Title: ACTN4 (Actinin alpha 4), Macaca mulatta

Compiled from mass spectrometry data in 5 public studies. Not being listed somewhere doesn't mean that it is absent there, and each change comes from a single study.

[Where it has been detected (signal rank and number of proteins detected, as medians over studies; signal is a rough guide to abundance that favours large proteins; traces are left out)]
femoral artery: #100 of 3500 (1 study)
carotid artery: #130 of 4500 (1 study)
adrenal gland: #210 of 7100 (1 study)
femoral vein: #140 of 3300 (1 study)
cecum: #220 of 6500 (1 study)
skeletal muscle: #140 of 2000 (1 study)
spleen: #280 of 6400 (1 study)
kidney: #270 of 5900 (1 study)
fallopian tube: #310 of 6400 (1 study)
ileocecum: #290 of 5300 (1 study)
duodenum: #330 of 5900 (1 study)
thyroid gland: #300 of 5000 (1 study)
lung: #340 of 6200 (1 study)
stomach: #410 of 6600 (1 study)
skin of back: #370 of 5300 (1 study)
uterus: #390 of 4800 (1 study)
ovary: #460 of 4400 (1 study)
liver: #510 of 4900 (1 study)
pancreas: #560 of 5300 (1 study)
thymus: #710 of 6800 (1 study)
pituitary gland: #750 of 7200 (1 study)
superior temporal gyrus: #760 of 6000 (1 study)
supramarginal gyrus: #790 of 6200 (1 study)
facial skin: #600 of 3400 (1 study)
seminal plasma: #430 of 1600 (1 study)
frontal pole: #860 of 6000 (1 study)
cerebrospinal fluid: #370 of 750 (1 study)
hippocampus: #1100 of 5800 (1 study)
dorsolateral prefrontal cortex: #580 of 1100 (1 study)
heart: #1400 of 3300 (1 study)
hypothalamus: #1900 of 6100 (1 study)

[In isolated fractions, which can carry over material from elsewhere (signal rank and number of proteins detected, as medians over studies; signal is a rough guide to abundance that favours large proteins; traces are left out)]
amniotic fluid, depleted of abundant proteins: #190 of 1300 (1 study)

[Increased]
gestation day 110 vs day 85 — albumin-depleted amniotic fluid from pregnant rhesus macaques — 1.6× (n=7)
elderly (23-27 years) vs juvenile (3 years) — ovary of female rhesus macaques — 2.4× (n=4)

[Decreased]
gestation day 135 vs day 110 — albumin-depleted amniotic fluid from pregnant rhesus macaques — 2× (n=7)